**OHCU_decarbox domain-containing protein (RHTO_02662) in Rhodotorula toruloides**

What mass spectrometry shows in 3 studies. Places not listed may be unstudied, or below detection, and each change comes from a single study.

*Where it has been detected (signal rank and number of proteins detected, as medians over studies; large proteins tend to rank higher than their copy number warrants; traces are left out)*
• cultured cells: no. 920 of 2800 (3 studies, 900 to 1200)

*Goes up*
• xylose vs glucose as sole carbon source — Rhodotorula toruloides CBS 14 cells grown in batch bioreactor cultures under nitrogen limitation — 2.3x (n=3)
• 120 h stationary phase vs 48 h exponential phase — Rhodotorula toruloides cells grown on xylose in batch bioreactors — 2.1x (n=3)
• 168 h late stationary phase vs 48 h exponential phase — Rhodotorula toruloides cells grown on xylose in batch bioreactors — 2x (n=3)